# Coatomer subunit gamma-1 (Copg1), Mus musculus (entries 1 to 235 of 470)

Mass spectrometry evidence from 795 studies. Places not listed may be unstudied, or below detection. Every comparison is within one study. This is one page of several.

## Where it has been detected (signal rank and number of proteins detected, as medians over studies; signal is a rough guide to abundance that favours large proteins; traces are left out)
- lacrimal gland	#51 of 1500 (1 study)
- proximal colon	#140 of 5900 (1 study)
- skin fibroblasts	#160 of 5400 (1 study)
- distal colon	#190 of 6000 (1 study)
- lung fibroblasts	#220 of 7100 (1 study)
- liver endothelial cells	#170 of 4100 (1 study)
- sublingual gland	#190 of 3900 (1 study)
- marginal zone B cells	#220 of 4900 (1 study)
- splenic marginal zone B cells	#230 of 4900 (1 study)
- pericytes	#230 of 5000 (1 study)
- pancreatic islets	#260 of 5500 (7 studies, 77 to 450)
- embryo head	#310 of 7400 (1 study)
- submandibular gland	#230 of 3900 (1 study)
- forepaw	#220 of 3500 (1 study)
- pancreas	#320 of 7000 (3 studies, 140 to 380)
- B16 cells	#290 of 5600 (1 study)
- iKras PDAC cells	#280 of 5100 (1 study)
- KPK cells	#240 of 3700 (1 study)
- blood progenitor cells	#400 of 8300 (1 study)
- liver sinusoidal endothelial cells	#360 of 6500 (1 study)
- ML-1 cells	#370 of 7000 (1 study)
- cardiac endothelial cells	#210 of 2100 (1 study)
- LLC cells	#340 of 5500 (1 study)
- TtT/GF cells	#200 of 2000 (1 study)
- lymph node fibroblastic reticular cells	#240 of 2800 (1 study)
- Paneth cells	#310 of 4600 (1 study)
- Paneth cells (Mus musculus with Salmonella enterica)	#320 of 4600 (1 study)
- alveolar type 2 cells	#300 of 3700 (1 study)
- activated CD4+ T cells	#330 of 4600 (2 studies, 320 to 350)
- cortical neurons (Mus musculus with West Nile virus)	#340 of 4800 (1 study)
- MIN6 cells	#370 of 5600 (2 studies, 220 to 520)
- calvarial osteoblasts	#350 of 4800 (1 study)
- fibroblasts	#400 of 6400 (2 studies, 360 to 440)
- aortic arch	#210 of 1700 (1 study)
- circle of Willis	#320 of 4000 (1 study)
- B16-F10 cells	#440 of 7400 (1 study)
- pulmonary artery smooth muscle cells	#250 of 2200 (1 study)
- tenocytes	#440 of 6200 (1 study)
- gastric epithelial cells	#400 of 4400 (1 study)
- preosteoclasts	#450 of 5600 (1 study)
- CLU177 cells	#390 of 4100 (1 study)
- cardiac outflow tract	#490 of 6200 (1 study)
- colon epithelium (Mus musculus with Citrobacter rodentium)	#490 of 6300 (1 study)
- mini-oocytes	#490 of 6000 (1 study)
- bEnd.3 cells	#460 of 5300 (2 studies, 230 to 700)
- spinal cord neural stem cells	#460 of 5400 (1 study)
- MutuDC cells	#510 of 6400 (1 study)
- back skin	#390 of 3600 (1 study)
- colon	#380 of 3300 (12 studies, middle half 240 to 620)
- NCU10K cells	#390 of 3600 (1 study)
- somites	#580 of 7500 (1 study)
- colon epithelial cells	#470 of 4700 (5 studies, 350 to 580)
- MH22a cells	#560 of 6300 (1 study)
- KP-1 cells	#420 of 3600 (1 study)
- naive CD4+ T cells	#420 of 3500 (4 studies, 240 to 660)
- anterior presomitic mesoderm	#620 of 7500 (1 study)
- Ba/F3 cells	#510 of 4900 (3 studies, 410 to 600)
- 2-cell embryo	#320 of 1800 (2 studies)
- MII oocytes	#460 of 3800 (4 studies, 310 to 860)
- colon (Mus musculus with Citrobacter rodentium)	#520 of 4700 (1 study)
- posterior presomitic mesoderm	#640 of 7400 (1 study)
- reprogrammed hepatocytes	#470 of 3800 (1 study)
- spinal cord macrophages	#700 of 8400 (1 study)
- 1-cell embryo	#340 of 2000 (2 studies, 340 to 350)
- N9 microglia	#620 of 6300 (1 study)
- osteoclasts	#460 of 3400 (1 study)
- alveolar macrophages	#500 of 4000 (1 study)
- AML cells	#590 of 5600 (1 study)
- primary neurons	#560 of 5000 (2 studies, 540 to 580)
- 8-cell embryo	#350 of 1900 (4 studies, 330 to 450)
- cecum	#520 of 4200 (1 study)
- pancreatic epithelial cells	#590 of 5400 (1 study)
- full-grown oocytes	#460 of 3200 (2 studies, 440 to 480)
- embryonic fibroblasts	#560 of 4800 (26 studies, middle half 360 to 770)
- large intestine	#700 of 7300 (1 study)
- embryo	#600 of 5400 (2 studies, 540 to 670)
- LM3 cells	#620 of 5800 (1 study)
- cytotoxic T cells	#670 of 6600 (5 studies, 320 to 830)
- stomach	#720 of 7700 (3 studies, 690 to 770)
- lymph node T cells	#700 of 7000 (1 study)
- intestine	#650 of 6000 (4 studies, 420 to 1200)
- activated B cells	#740 of 7800 (2 studies, 630 to 840)
- activated splenocytes	#600 of 5000 (1 study)
- cortical astrocytes	#530 of 3900 (2 studies, 420 to 630)
- head	#650 of 5800 (1 study)
- T-cell blasts	#550 of 4100 (1 study)
- 4-cell embryo	#360 of 1700 (4 studies, 300 to 520)
- glomeruli	#860 of 9700 (1 study)
- C2C12 cells	#680 of 6100 (2 studies, 520 to 840)
- NSC-34 cells	#700 of 6300 (1 study)
- germinal vesicle oocytes	#540 of 3800 (2 studies, 460 to 610)
- podocytes	#650 of 5500 (2 studies, 640 to 670)
- metaphase II oocytes	#360 of 1600 (1 study)
- spinal cord stem cell cultures	#620 of 4900 (1 study)
- spleen T cells	#510 of 3300 (1 study)
- dendritic cells	#210 of 560 (1 study)
- gastruloids	#630 of 5000 (1 study)
- bone marrow inflammatory monocytes	#740 of 6700 (1 study)
- Th2 cells	#760 of 7200 (2 studies, 650 to 870)
- late 2-cell embryo	#650 of 5200 (2 studies, 520 to 780)
- cortical cultures (Mus musculus with Human alphaherpesvirus 1)	#580 of 4100 (1 study)
- MEF cells	#660 of 5100 (1 study)
- small intestine	#660 of 5200 (3 studies, 450 to 750)
- peritoneal mast cells	#630 of 4700 (1 study)
- intestinal epithelial cells	#790 of 7300 (1 study)
- intestinal organoids	#620 of 4600 (3 studies, 480 to 840)
- bone marrow monocytes	#600 of 4100 (1 study)
- granulosa cells	#530 of 3200 (1 study)
- 3T3-L1 adipocytes	#520 of 3000 (1 study)
- Pfa1 cells	#620 of 4100 (1 study)
- B cells	#760 of 6000 (3 studies, 380 to 1800)
- prostate	#540 of 3100 (2 studies, 430 to 660)
- blastocyst	#640 of 4200 (5 studies, 620 to 1200)
- nucleus pulposus	#650 of 4300 (1 study)
- morula	#490 of 2400 (4 studies, 360 to 650)
- cortical cultures	#650 of 4200 (1 study)
- forebrain	#870 of 7600 (1 study)
- late 1-cell embryo	#730 of 5200 (2 studies, 590 to 860)
- NIH-3T3 cells	#690 of 4600 (8 studies, middle half 440 to 880)
- colon secretory progenitor cells	#340 of 1100 (1 study)
- jejunum	#690 of 4500 (4 studies, 270 to 1300)
- kidney medullary cells	#670 of 4200 (1 study)
- cancer-associated fibroblasts	#770 of 5500 (1 study)
- lung adenocarcinoma cells	#770 of 5500 (1 study)
- ileum	#420 of 1600 (3 studies, 260 to 770)
- hepatoma cells	#970 of 8600 (1 study)
- CD4+ T cells	#860 of 6600 (8 studies, middle half 780 to 1100)
- MPC3 cells	#530 of 2500 (1 study)
- natural killer cells	#720 of 4600 (2 studies, 510 to 930)
- spermatogonia	#820 of 5900 (2 studies, 660 to 980)
- lung	#800 of 5700 (19 studies, middle half 690 to 1100)
- lung tumor-derived cells	#460 of 1800 (1 study)
- IMG microglial cells	#950 of 7700 (2 studies, 670 to 1200)
- kidney glomerulus	#1000 of 8800 (1 study)
- diaphragm	#860 of 6100 (1 study)
- colon enterocytes	#420 of 1500 (1 study)
- CGR8 cells	#850 of 6000 (1 study)
- thoracic aorta	#980 of 7900 (1 study)
- peritoneal exudate cells	#760 of 4700 (1 study)
- spleen	#910 of 6600 (11 studies, middle half 750 to 1100)
- intestinal crypts	#690 of 3800 (2 studies, 640 to 740)
- cortico-hippocampal neurons	#700 of 3800 (1 study)
- hippocampal slice culture	#480 of 1800 (1 study)
- glomerular endothelial cells	#730 of 4000 (1 study)
- hepatocytes	#730 of 3900 (5 studies, 46 to 2100)
- forebrain excitatory neurons	#800 of 4700 (1 study)
- neocortex	#840 of 5100 (1 study)
- liver	#780 of 4500 (93 studies, middle half 600 to 1000)
- retinal progenitor cells	#810 of 4700 (1 study)
- cultured microglia	#990 of 7000 (1 study)
- thymus	#1000 of 7800 (3 studies, 620 to 1600)
- periodontal ligament	#260 of 500 (1 study)
- tail tendon	#580 of 2300 (1 study)
- neural progenitor cells	#820 of 4600 (2 studies, 320 to 1300)
- ovary	#1000 of 6900 (2 studies, 780 to 1200)
- cecal submucosal edema	#550 of 2100 (1 study)
- oocytes	#650 of 2800 (6 studies, 380 to 1000)
- neural stem cells	#730 of 3600 (4 studies, 530 to 1300)
- cortical neurons	#860 of 4900 (9 studies, middle half 630 to 1200)
- muscle satellite cells	#650 of 2700 (1 study)
- BV-2 cells	#980 of 6000 (5 studies, 550 to 1100)
- naive CD8+ T cells	#860 of 4700 (2 studies, 470 to 1300)
- CD8+ T cells	#1000 of 6500 (15 studies, middle half 510 to 1200)
- subcutaneous adipose tissue	#1000 of 6200 (2 studies, 790 to 1200)
- pluripotent stem cells	#1100 of 7000 (1 study)
- visceral adipose tissue	#1000 of 6300 (2 studies, 720 to 1300)
- J774A.1 cells	#720 of 3200 (2 studies, 300 to 1100)
- embryonic stem cells	#900 of 4900 (26 studies, middle half 750 to 1500)
- lung tumor	#910 of 5000 (2 studies, 550 to 1300)
- spermatocytes	#1100 of 7000 (1 study)
- midbrain	#920 of 5100 (1 study)
- BMA3.1A7 cells	#970 of 5500 (1 study)
- mesangial cells	#770 of 3500 (1 study)
- RAW264.7 cells	#950 of 5300 (3 studies, 420 to 1100)
- oocytes and preimplantation embryos	#670 of 2600 (1 study)
- cortical thymic epithelial cells	#710 of 2900 (1 study)
- bone marrow pro/pre-B cells	#850 of 4200 (1 study)
- bone marrow-derived macrophages	#800 of 3600 (13 studies, middle half 450 to 990)
- peritoneal macrophages	#1100 of 6800 (1 study)
- hepatocellular carcinoma tumor	#440 of 1100 (1 study)
- CT26 cells	#620 of 2100 (1 study)
- kidney	#960 of 5100 (26 studies, middle half 760 to 1200)
- brain endothelial cells	#880 of 4300 (5 studies, 830 to 1200)
- lens	#750 of 3100 (2 studies, 650 to 840)
- Hoxb8-derived macrophages	#970 of 5100 (2 studies, 870 to 1100)
- neuroblastoma tumor	#1200 of 8200 (2 studies, 980 to 1500)
- hippocampal neurons	#1200 of 7300 (2 studies, 840 to 1500)
- dorsal root ganglion macrophages	#580 of 1900 (1 study)
- muscle stem cells	#1000 of 5900 (2 studies, 890 to 1200)
- AML12 cells	#870 of 4100 (3 studies, 510 to 970)
- spleen B cells	#1000 of 5900 (2 studies, 950 to 1100)
- colon absorptive progenitor cells	#560 of 1600 (1 study)
- Pfa1 embryonic fibroblasts	#600 of 1900 (1 study)
- ear dermis	#610 of 2000 (1 study)
- macrophages	#1000 of 5500 (2 studies, 800 to 1300)
- leukemia stem cells	#1100 of 6100 (2 studies, 940 to 1200)
- inhibitory forebrain neurons	#850 of 3800 (1 study)
- Neuro-2a cells	#1200 of 6900 (3 studies, 820 to 1600)
- colonic mucus	#550 of 1500 (1 study)
- skin	#730 of 2700 (3 studies, 320 to 900)
- preCFU-E bone marrow progenitors	#950 of 4400 (1 study)
- C2C12 myotubes	#890 of 3700 (4 studies, 810 to 1100)
- T cells	#1000 of 5100 (4 studies, 940 to 1400)
- kidney tubules	#1100 of 6100 (2 studies, 1100 to 1200)
- astrocytes	#1200 of 6800 (2 studies, 540 to 1900)
- RAW264.7 cells (Mus musculus with Streptococcus suis)	#780 of 2800 (1 study)
- glomerulus	#950 of 4200 (5 studies, 610 to 3200)
- mIMCD-3 cells	#1000 of 5100 (2 studies, 760 to 1300)
- gonadal white adipocytes	#1300 of 7600 (1 study)
- γδT17 cells	#1200 of 6100 (1 study)
- back skin dermis	#650 of 1900 (1 study)
- subcutaneous white adipose tissue	#1200 of 6100 (3 studies, 1100 to 1600)
- right atrium	#1100 of 5500 (2 studies, 920 to 1300)
- gonadal adipose tissue	#1200 of 6400 (1 study)
- epididymal white adipose tissue	#1000 of 4800 (5 studies, 450 to 1400)
- primary myoblasts	#1100 of 5000 (2 studies, 920 to 1200)
- immortalized macrophages	#880 of 3400 (2 studies, 630 to 1100)
- mast cells	#1200 of 6600 (1 study)
- left atrium	#1100 of 5300 (2 studies, 860 to 1400)
- small cell lung cancer cells	#1200 of 5700 (1 study)
- intestinal crypt (Paneth cell-enriched)	#490 of 1000 (1 study)
- E0771 cells	#1200 of 6000 (1 study)
- intestinal villus	#500 of 1000 (1 study)
- bone marrow	#1000 of 4400 (4 studies, 830 to 1600)
- mixed forebrain culture	#910 of 3300 (1 study)
- cultured hippocampal neurons	#1100 of 4400 (1 study)
- lineage-negative bone marrow cells	#1000 of 4000 (1 study)
- kidney abscess (Mus musculus with Staphylococcus aureus)	#750 of 2100 (1 study)
- thalamus	#1500 of 8800 (1 study)
- preMegE bone marrow progenitors	#1100 of 4200 (1 study)
- fetal liver HSPCs	#1000 of 3800 (1 study)
- brown adipose tissue	#1100 of 4600 (9 studies, middle half 960 to 1600)
- GT1-7 cells	#1000 of 3700 (1 study)
- neural retina	#1300 of 6200 (2 studies, 1100 to 1600)
- pancreatic cancer cells	#1400 of 7100 (1 study)